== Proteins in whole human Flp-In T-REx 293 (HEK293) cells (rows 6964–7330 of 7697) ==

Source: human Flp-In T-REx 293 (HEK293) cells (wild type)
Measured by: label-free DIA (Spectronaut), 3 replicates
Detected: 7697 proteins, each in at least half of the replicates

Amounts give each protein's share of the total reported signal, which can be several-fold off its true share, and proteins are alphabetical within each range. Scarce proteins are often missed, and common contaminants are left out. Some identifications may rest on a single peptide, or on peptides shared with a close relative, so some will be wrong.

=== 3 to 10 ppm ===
gene,accession,protein
AASDH,Q4L235,Beta-alanine-activating enzyme
ABCA2,Q9BZC7,ATP-binding cassette sub-family A member 2
ABCC10,Q5T3U5,ATP-binding cassette sub-family C member 10
ABHD6,Q9BV23,Monoacylglycerol lipase ABHD6
ACAD10,Q6JQN1,Acyl-CoA dehydrogenase family member 10
ACAP3,Q96P50,"Arf-GAP with coiled-coil, ANK repeat and PH domain-containing protein 3"
ACVR2A,P27037,Activin receptor type-2A
ADAMTS1,Q9UHI8,A disintegrin and metalloproteinase with thrombospondin motifs 1
AEN,Q8WTP8,Apoptosis-enhancing nuclease
AFAP1,Q8N556,Actin filament-associated protein 1
AGAP1,Q9UPQ3,"Arf-GAP with GTPase, ANK repeat and PH domain-containing protein 1"
AKAP11,Q9UKA4,A-kinase anchor protein 11
ALDH1L2,Q3SY69,Mitochondrial 10-formyltetrahydrofolate dehydrogenase
ALKBH3,Q96Q83,Alpha-ketoglutarate-dependent dioxygenase alkB homolog 3
ALS2,Q96Q42,Alsin
AMOTL1,Q8IY63,Angiomotin-like protein 1
ANKRD50,Q9ULJ7,Ankyrin repeat domain-containing protein 50
ANTXR1,Q9H6X2,Anthrax toxin receptor 1
AP4S1,Q9Y587,AP-4 complex subunit sigma-1
ARHGAP22,Q7Z5H3,Rho GTPase-activating protein 22
ARHGEF4,Q9NR80,Rho guanine nucleotide exchange factor 4
ARVCF,O00192,Splicing regulator ARVCF
ASTE1,Q2TB18,Single-strand DNA endonuclease ASTE1
ATF2,P15336,Cyclic AMP-dependent transcription factor ATF-2
ATL1,Q8WXF7,Atlastin-1
ATP5PF,P18859,"ATP synthase peripheral stalk subunit F6, mitochondrial"
AZI2,Q9H6S1,5-azacytidine-induced protein 2
BCAM,P50895,Basal cell adhesion molecule
BCL2L2,Q92843,Bcl-2-like protein 2
BET1L,Q9NYM9,BET1-like protein
BICRA,Q9NZM4,BRD4-interacting chromatin-remodeling complex-associated protein
BORCS6,Q96GS4,BLOC-1-related complex subunit 6
BRCA2,P51587,Breast cancer type 2 susceptibility protein
BRF2,Q9HAW0,Transcription factor IIIB 50 kDa subunit
BRMS1,Q9HCU9,Breast cancer metastasis-suppressor 1
BRPF3,Q9ULD4,Bromodomain and PHD finger-containing protein 3
C15orf39,Q6ZRI6,Uncharacterized protein C15orf39
C2CD2L,O14523,Phospholipid transfer protein C2CD2L
C6orf136,Q5SQH8,Uncharacterized protein C6orf136
C6orf89,Q6UWU4,Bombesin receptor-activated protein C6orf89
CA13,Q8N1Q1,Carbonic anhydrase 13
CABLES1,Q8TDN4,CDK5 and ABL1 enzyme substrate 1
CAMSAP3,Q9P1Y5,Calmodulin-regulated spectrin-associated protein 3
CARMIL2,Q6F5E8,"Capping protein, Arp2/3 and myosin-I linker protein 2"
CASZ1,Q86V15,Zinc finger protein castor homolog 1
CBX6,O95503,Chromobox protein homolog 6
CCDC102A,Q96A19,Coiled-coil domain-containing protein 102A
CCDC85C,A6NKD9,Coiled-coil domain-containing protein 85C
CCNT2,O60583,Cyclin-T2
CCPG1,Q9ULG6,Cell cycle progression protein 1
CDC42EP4,Q9H3Q1,Cdc42 effector protein 4
CDKN2AIPNL,Q96HQ2,CDKN2AIP N-terminal-like protein
CDR2,Q01850,Cerebellar degeneration-related protein 2
CENPO,Q9BU64,Centromere protein O
CENPP,Q6IPU0,Centromere protein P
CEP120,Q8N960,Centrosomal protein of 120 kDa
CEP128,Q6ZU80,Centrosomal protein of 128 kDa
CERK,Q8TCT0,Ceramide kinase
CES3,Q6UWW8,Carboxylesterase 3
CFAP97,Q9P2B7,Cilia- and flagella-associated protein 97
CHCHD6,Q9BRQ6,MICOS complex subunit MIC25
CHD6,Q8TD26,Chromodomain-helicase-DNA-binding protein 6
CIR1,Q86X95,Corepressor interacting with RBPJ 1
CISD3,P0C7P0,"CDGSH iron-sulfur domain-containing protein 3, mitochondrial"
CLCN6,P51797,H(+)/Cl(-) exchange transporter 6
CLSTN1,O94985,Calsyntenin-1
CMC4,P56277,Cx9C motif-containing protein 4
CNNM1,Q9NRU3,Metal transporter CNNM1
COA8,Q96IL0,Cytochrome c oxidase assembly factor 8
COL18A1,P39060,Collagen alpha-1(XVIII) chain
COLGALT2,Q8IYK4,Procollagen galactosyltransferase 2
COQ2,Q96H96,"4-hydroxybenzoate polyprenyltransferase, mitochondrial"
COX19,Q49B96,Cytochrome c oxidase assembly protein COX19
CRAT,P43155,Carnitine O-acetyltransferase
CREB5,Q02930,Cyclic AMP-responsive element-binding protein 5
CRIP2,P52943,Cysteine-rich protein 2
CSNK1G1,Q9HCP0,Casein kinase I isoform gamma-1
CTBS,Q01459,Di-N-acetylchitobiase
CTTNBP2,Q8WZ74,Cortactin-binding protein 2
DAB2,P98082,Disabled homolog 2
DAPK1,P53355,Death-associated protein kinase 1
DCUN1D3,Q8IWE4,DCN1-like protein 3
DEF8,Q6ZN54,Differentially expressed in FDCP 8 homolog
DEPDC1,Q5TB30,DEP domain-containing protein 1A
DGLUCY,Q7Z3D6,"D-glutamate cyclase, mitochondrial"
DHRS1,Q96LJ7,Dehydrogenase/reductase SDR family member 1
DMXL2,Q8TDJ6,DmX-like protein 2
DNAJC25,Q9H1X3,DnaJ homolog subfamily C member 25
DNAJC30,Q96LL9,"DnaJ homolog subfamily C member 30, mitochondrial"
DOCK6,Q96HP0,Dedicator of cytokinesis protein 6
DOP1A,Q5JWR5,Protein DOP1A
DSTYK,Q6XUX3,Dual serine/threonine and tyrosine protein kinase
E2F3,O00716,Transcription factor E2F3
E2F5,Q15329,Transcription factor E2F5
E4F1,Q66K89,Transcription factor E4F1
EFCAB7,A8K855,EF-hand calcium-binding domain-containing protein 7
EFNA5,P52803,Ephrin-A5
EIF2AK1,Q9BQI3,Eukaryotic translation initiation factor 2-alpha kinase 1
EME1,Q96AY2,Structure-specific endonuclease subunit EME1
EMSY,Q7Z589,BRCA2-interacting transcriptional repressor EMSY
ENTPD7,Q9NQZ7,Ectonucleoside triphosphate diphosphohydrolase 7
EPB41L1,Q9H4G0,Band 4.1-like protein 1
EPC2,Q52LR7,Enhancer of polycomb homolog 2
F2R,P25116,Proteinase-activated receptor 1
FAAP100,Q0VG06,Fanconi anemia core complex-associated protein 100
FAM118A,Q9NWS6,Protein FAM118A
FAM210B,Q96KR6,"Protein FAM210B, mitochondrial"
FANCG,O15287,Fanconi anemia group G protein
FBXL17,Q9UF56,F-box/LRR-repeat protein 17
FCGRT,P55899,IgG receptor FcRn large subunit p51
FGD1,P98174,"FYVE, RhoGEF and PH domain-containing protein 1"
FGD4,Q96M96,"FYVE, RhoGEF and PH domain-containing protein 4"
FIG4,Q92562,Polyphosphoinositide phosphatase
FMN2,Q9NZ56,Formin-2
FNDC3B,Q53EP0,Fibronectin type III domain-containing protein 3B
FRAS1,Q86XX4,Extracellular matrix organizing protein FRAS1
FRS2,Q8WU20,Fibroblast growth factor receptor substrate 2
FZD2,Q14332,Frizzled-2
GALNT4,Q8N4A0,Polypeptide N-acetylgalactosaminyltransferase 4
GATC,O43716,"Glutamyl-tRNA(Gln) amidotransferase subunit C, mitochondrial"
GIGYF1,O75420,GRB10-interacting GYF protein 1
GMEB2,Q9UKD1,Glucocorticoid modulatory element-binding protein 2
GNA12,Q03113,Guanine nucleotide-binding protein subunit alpha-12
GORASP1,Q9BQQ3,Golgi reassembly-stacking protein 1
GPATCH2,Q9NW75,G patch domain-containing protein 2
GRAMD4,Q6IC98,GRAM domain-containing protein 4
GSDME,O60443,Gasdermin-E
GUCD1,Q96NT3,Protein GUCD1
HCFC2,Q9Y5Z7,Host cell factor 2
HDAC4,P56524,Histone deacetylase 4
HOXC9,P31274,Homeobox protein Hox-C9
HOXD13,P35453,Homeobox protein Hox-D13
HPS3,Q969F9,BLOC-2 complex member HPS3
HPS5,Q9UPZ3,BLOC-2 complex member HPS5
IFT20,Q8IY31,Intraflagellar transport protein 20 homolog
ING5,Q8WYH8,Inhibitor of growth protein 5
INSIG1,O15503,Insulin-induced gene 1 protein
ITGA3,P26006,Integrin alpha-3
ITGA7,Q13683,Integrin alpha-7
ITGB3BP,Q13352,Centromere protein R
ITM2C,Q9NQX7,Integral membrane protein 2C
ITPRID2,P28290,Protein ITPRID2
JMJD1C,Q15652,Probable JmjC domain-containing histone demethylation protein 2C
KAT2B,Q92831,Histone acetyltransferase KAT2B
KCTD2,Q14681,BTB/POZ domain-containing protein KCTD2
KCTD6,Q8NC69,BTB/POZ domain-containing protein KCTD6
KHNYN,O15037,Protein KHNYN
KLC3,Q6P597,Kinesin light chain 3
KLHL25,Q9H0H3,Kelch-like protein 25
KLHL9,Q9P2J3,Kelch-like protein 9
KMT2C,Q8NEZ4,Histone-lysine N-methyltransferase 2C
KMT5A,Q9NQR1,N-lysine methyltransferase KMT5A
KNL1,Q8NG31,Outer kinetochore KNL1 complex subunit KNL1
LAMA5,O15230,Laminin subunit alpha-5
LAMB2,P55268,Laminin subunit beta-2
LARP6,Q9BRS8,La-related protein 6
LMBRD2,Q68DH5,G-protein coupled receptor-associated protein LMBRD2
LMO7,Q8WWI1,LIM domain only protein 7
LRCH4,O75427,Leucine-rich repeat and calponin homology domain-containing protein 4
LRP5,O75197,Low-density lipoprotein receptor-related protein 5
LRP6,O75581,Low-density lipoprotein receptor-related protein 6
LRRC14,Q15048,Leucine-rich repeat-containing protein 14
LRRC20,Q8TCA0,Leucine-rich repeat-containing protein 20
LYSMD3,Q7Z3D4,LysM and putative peptidoglycan-binding domain-containing protein 3
LZTS2,Q9BRK4,Leucine zipper putative tumor suppressor 2
MAGI3,Q5TCQ9,"Membrane-associated guanylate kinase, WW and PDZ domain-containing protein 3"
MAPKAPK3,Q16644,MAP kinase-activated protein kinase 3
MAPKAPK5,Q8IW41,MAP kinase-activated protein kinase 5
MARVELD2,Q8N4S9,MARVEL domain-containing protein 2
MAST4,O15021,Microtubule-associated serine/threonine-protein kinase 4
MBD4,O95243,Methyl-CpG-binding domain protein 4
MBTPS1,Q14703,Membrane-bound transcription factor site-1 protease
MCOLN3,Q8TDD5,Mucolipin-3
MED19,A0JLT2,Mediator of RNA polymerase II transcription subunit 19
METTL6,Q8TCB7,tRNA N(3)-cytidine methyltransferase METTL6
METTL8,Q9H825,"tRNA N(3)-cytidine methyltransferase METTL8, mitochondrial"
MFSD14B,Q5SR56,Hippocampus abundant transcript-like protein 1
MGAT5,Q09328,"Alpha-1,6-mannosylglycoprotein 6-beta-N-acetylglucosaminyltransferase A"
MIDEAS,Q6PJG2,Mitotic deacetylase-associated SANT domain protein
MIGA2,Q7L4E1,Mitoguardin 2
MLF1,P58340,Myeloid leukemia factor 1
MOSPD1,Q9UJG1,Motile sperm domain-containing protein 1
MPLKIP,Q8TAP9,M-phase-specific PLK1-interacting protein
MRC2,Q9UBG0,C-type mannose receptor 2
MRM1,Q6IN84,"rRNA methyltransferase 1, mitochondrial"
MTCL2,O94964,Microtubule cross-linking factor 2
MTFMT,Q96DP5,"Methionyl-tRNA formyltransferase, mitochondrial"
MTFR2,Q6P444,Mitochondrial fission regulator 2
MTRES1,Q9P0P8,Mitochondrial transcription rescue factor 1
MTRF1,O75570,"Peptide chain release factor 1, mitochondrial"
MTRF1L,Q9UGC7,"Peptide chain release factor 1-like, mitochondrial"
MTRFR,Q9H3J6,Mitochondrial translation release factor in rescue
N4BP2,Q86UW6,NEDD4-binding protein 2
NAA80,Q93015,N-alpha-acetyltransferase 80
NAAA,Q02083,N-acylethanolamine-hydrolyzing acid amidase
NAB1,Q13506,NGFI-A-binding protein 1
NAGPA,Q9UK23,N-acetylglucosamine-1-phosphodiester alpha-N-acetylglucosaminidase
NBEAL2,Q6ZNJ1,Neurobeachin-like protein 2
NCAPH2,Q6IBW4,Condensin-2 complex subunit H2
NDST2,P52849,Bifunctional heparan sulfate N-deacetylase/N-sulfotransferase 2
NETO2,Q8NC67,Neuropilin and tolloid-like protein 2
NFATC1,O95644,"Nuclear factor of activated T-cells, cytoplasmic 1"
NFATC4,Q14934,"Nuclear factor of activated T-cells, cytoplasmic 4"
NGRN,Q9NPE2,Neugrin
NOVA1,P51513,RNA-binding protein Nova-1
NPAT,Q14207,Protein NPAT
NQO1,P15559,NAD(P)H dehydrogenase [quinone] 1
NRP1,O14786,Neuropilin-1
NSMAF,Q92636,Protein FAN
NTAQ1,Q96HA8,Protein N-terminal glutamine amidohydrolase
NUDT6,P53370,Nucleoside diphosphate-linked moiety X motif 6
OBI1,Q5W0B1,ORC ubiquitin ligase 1
ODAD2,Q5T2S8,Outer dynein arm-docking complex subunit 2
OGFRL1,Q5TC84,Opioid growth factor receptor-like protein 1
ORC1,Q13415,Origin recognition complex subunit 1
P2RX4,Q99571,P2X purinoceptor 4
PABIR1,Q96E09,PPP2R1A-PPP2R2A-interacting phosphatase regulator 1
PANX1,Q96RD7,Pannexin-1
PBLD,P30039,Phenazine biosynthesis-like domain-containing protein
PCNX3,Q9H6A9,Pecanex-like protein 3
PDE10A,Q9Y233,"cAMP and cAMP-inhibited cGMP 3',5'-cyclic phosphodiesterase 10A"
PDE3B,Q13370,"cGMP-inhibited 3',5'-cyclic phosphodiesterase 3B"
PDE4D,Q08499,"3',5'-cyclic-AMP phosphodiesterase 4D"
PEA15,Q15121,Astrocytic phosphoprotein PEA-15
PEX2,P28328,Peroxisome biogenesis factor 2
PGAP1,Q75T13,GPI inositol-deacylase
PHLDB3,Q6NSJ2,Pleckstrin homology-like domain family B member 3
PLEKHA7,Q6IQ23,Pleckstrin homology domain-containing family A member 7
PLEKHA8,Q96JA3,Pleckstrin homology domain-containing family A member 8
PLIN2,Q99541,Perilipin-2
PMM1,Q92871,Phosphomannomutase 1
PNPLA4,P41247,Patatin-like phospholipase domain-containing protein 4
PNPLA6,Q8IY17,Patatin-like phospholipase domain-containing protein 6
POLL,Q9UGP5,DNA polymerase lambda
POLQ,O75417,DNA polymerase theta
POM121C,A8CG34,Nuclear envelope pore membrane protein POM 121C
POMP,Q9Y244,Proteasome maturation protein
POT1,Q9NUX5,Protection of telomeres protein 1
PPM1H,Q9ULR3,Protein phosphatase 1H
PPP1R15B,Q5SWA1,Protein phosphatase 1 regulatory subunit 15B
PPP2R3B,Q9Y5P8,Serine/threonine-protein phosphatase 2A regulatory subunit B'' subunit beta
PRKAG2,Q9UGJ0,5'-AMP-activated protein kinase subunit gamma-2
PRKCE,Q02156,Protein kinase C epsilon type
PRNP,P04156,Major prion protein
PTPN12,Q05209,Tyrosine-protein phosphatase non-receptor type 12
PTX3,P26022,Pentraxin-related protein PTX3
Q6ZSR9,Q6ZSR9,Uncharacterized protein FLJ45252
R3HCC1L,Q7Z5L2,Coiled-coil domain-containing protein R3HCC1L
RAB11FIP2,Q7L804,Rab11 family-interacting protein 2
RAB3A,P20336,Ras-related protein Rab-3A
RAB43,Q86YS6,Ras-related protein Rab-43
RAB9B,Q9NP90,Ras-related protein Rab-9B
RASSF1,Q9NS23,Ras association domain-containing protein 1
RBKS,Q9H477,Ribokinase
RC3H1,Q5TC82,Roquin-1
RCHY1,Q96PM5,RING finger and CHY zinc finger domain-containing protein 1
RCOR2,Q8IZ40,REST corepressor 2
RECQL4,O94761,ATP-dependent DNA helicase Q4
RELL1,Q8IUW5,RELT-like protein 1
RHBDF2,Q6PJF5,Inactive rhomboid protein 2
RMDN2,Q96LZ7,Regulator of microtubule dynamics protein 2
RMI2,Q96E14,RecQ-mediated genome instability protein 2
RNF146,Q9NTX7,E3 ubiquitin-protein ligase RNF146
RNFT1,Q5M7Z0,E3 ubiquitin-protein ligase RNFT1
RPGRIP1L,Q68CZ1,Protein fantom
RTN1,Q16799,Reticulon-1
SALL1,Q9NSC2,Sal-like protein 1
SAMD8,Q96LT4,Sphingomyelin synthase-related protein 1
SBF2,Q86WG5,Myotubularin-related protein 13
SCMH1,Q96GD3,Polycomb protein SCMH1
SCNM1,Q9BWG6,Sodium channel modifier 1
SDK2,Q58EX2,Protein sidekick-2
SEC22A,Q96IW7,Vesicle-trafficking protein SEC22a
SENP6,Q9GZR1,Sentrin-specific protease 6
SETMAR,Q53H47,Histone-lysine N-methyltransferase SETMAR
SFR1,Q86XK3,Swi5-dependent recombination DNA repair protein 1 homolog
SH3D19,Q5HYK7,SH3 domain-containing protein 19
SLC12A6,Q9UHW9,Solute carrier family 12 member 6
SLC25A23,Q9BV35,Mitochondrial adenyl nucleotide antiporter SLC25A23
SLC25A37,Q9NYZ2,Mitoferrin-1
SLC25A39,Q9BZJ4,Mitochondrial glutathione transporter SLC25A39
SLC25A44,Q96H78,Solute carrier family 25 member 44
SLC26A11,Q86WA9,Sodium-independent sulfate anion transporter
SLC2A6,Q9UGQ3,"Solute carrier family 2, facilitated glucose transporter member 6"
SLC41A3,Q96GZ6,Solute carrier family 41 member 3
SMIM11,P58511,Small integral membrane protein 11
SMPD1,P17405,Sphingomyelin phosphodiesterase
SMUG1,Q53HV7,Single-strand selective monofunctional uracil DNA glycosylase
SNAPC4,Q5SXM2,snRNA-activating protein complex subunit 4
SNX11,Q9Y5W9,Sorting nexin-11
SNX24,Q9Y343,Sorting nexin-24
SNX25,Q9H3E2,Sorting nexin-25
SNX29,Q8TEQ0,Sorting nexin-29
SP2,Q02086,Transcription factor Sp2
SPRYD3,Q8NCJ5,SPRY domain-containing protein 3
SRGAP1,Q7Z6B7,SLIT-ROBO Rho GTPase-activating protein 1
SSH2,Q76I76,Protein phosphatase Slingshot homolog 2
SSNA1,O43805,Microtubule nucleation factor SSNA1
STK17B,O94768,Serine/threonine-protein kinase 17B
STX10,O60499,Syntaxin-10
SYBU,Q9NX95,Syntabulin
TANC2,Q9HCD6,Protein TANC2
TASP1,Q9H6P5,Threonine aspartase 1
TATDN3,Q17R31,Deoxyribonuclease TATDN3
TBC1D20,Q96BZ9,TBC1 domain family member 20
TBC1D31,Q96DN5,TBC1 domain family member 31
TECPR1,Q7Z6L1,Tectonin beta-propeller repeat-containing protein 1
TENM3,Q9P273,Teneurin-3
TEPSIN,Q96N21,AP-4 complex accessory subunit Tepsin
TEX2,Q8IWB9,Testis-expressed protein 2
TIAM1,Q13009,Rho guanine nucleotide exchange factor TIAM1
TIFA,Q96CG3,TRAF-interacting protein with FHA domain-containing protein A
TMCC3,Q9ULS5,Transmembrane and coiled-coil domain protein 3
TMEM120A,Q9BXJ8,Transmembrane protein 120A
TMEM237,Q96Q45,Transmembrane protein 237
TMEM9B,Q9NQ34,Transmembrane protein 9B
TMOD2,Q9NZR1,Tropomodulin-2
TPRA1,Q86W33,Transmembrane protein adipocyte-associated 1
TPST2,O60704,Protein-tyrosine sulfotransferase 2
TRAF3IP1,Q8TDR0,TRAF3-interacting protein 1
TRAF5,O00463,TNF receptor-associated factor 5
TRIM3,O75382,Tripartite motif-containing protein 3
TRIOBP,Q9H2D6,TRIO and F-actin-binding protein
TRPT1,Q86TN4,tRNA 2'-phosphotransferase 1
TSPAN31,Q12999,Tetraspanin-31
TTC39A,Q5SRH9,Tetratricopeptide repeat protein 39A
UBE2L6,O14933,Ubiquitin/ISG15-conjugating enzyme E2 L6
UBE3B,Q7Z3V4,Ubiquitin-protein ligase E3B
UBL3,O95164,Ubiquitin-like protein 3
UNC5B,Q8IZJ1,Netrin receptor UNC5B
USE1,Q9NZ43,Vesicle transport protein USE1
USP20,Q9Y2K6,Ubiquitin carboxyl-terminal hydrolase 20
USP30,Q70CQ3,Ubiquitin carboxyl-terminal hydrolase 30
USP38,Q8NB14,Ubiquitin carboxyl-terminal hydrolase 38
VAMP4,O75379,Vesicle-associated membrane protein 4
VAV3,Q9UKW4,Guanine nucleotide exchange factor VAV3
VCAN,P13611,Versican core protein
VPS37B,Q9H9H4,Vacuolar protein sorting-associated protein 37B
WASHC2A,Q641Q2,WASH complex subunit 2A
WDFY2,Q96P53,WD repeat and FYVE domain-containing protein 2
WDR24,Q96S15,GATOR2 complex protein WDR24
WDR53,Q7Z5U6,WD repeat-containing protein 53
WNK2,Q9Y3S1,Serine/threonine-protein kinase WNK2
WWP1,Q9H0M0,NEDD4-like E3 ubiquitin-protein ligase WWP1
YAE1,Q9NRH1,Protein YAE1 homolog
YIPF1,Q9Y548,Protein YIPF1
ZBED4,O75132,Zinc finger BED domain-containing protein 4
ZBED5,Q49AG3,Zinc finger BED domain-containing protein 5
ZBTB14,O43829,Zinc finger and BTB domain-containing protein 14
ZBTB21,Q9ULJ3,Zinc finger and BTB domain-containing protein 21
ZBTB24,O43167,Zinc finger and BTB domain-containing protein 24
ZC2HC1A,Q96GY0,Zinc finger C2HC domain-containing protein 1A
ZC3H3,Q8IXZ2,Zinc finger CCCH domain-containing protein 3
ZCCHC7,Q8N3Z6,Zinc finger CCHC domain-containing protein 7
ZDHHC18,Q9NUE0,Palmitoyltransferase ZDHHC18
ZDHHC7,Q9NXF8,Palmitoyltransferase ZDHHC7
ZFAND3,Q9H8U3,AN1-type zinc finger protein 3
ZFP1,Q6P2D0,Zinc finger protein 1 homolog
ZFX,P17010,Zinc finger X-chromosomal protein
ZMYND11,Q15326,Zinc finger MYND domain-containing protein 11
ZNF22,P17026,Zinc finger protein 22
ZNF316,A6NFI3,Zinc finger protein 316
ZNF618,Q5T7W0,Zinc finger protein 618
ZNF691,Q5VV52,Zinc finger protein 691
ZRANB3,Q5FWF4,DNA annealing helicase and endonuclease ZRANB3
ZSCAN21,Q9Y5A6,Zinc finger and SCAN domain-containing protein 21
ZZZ3,Q8IYH5,ZZ-type zinc finger-containing protein 3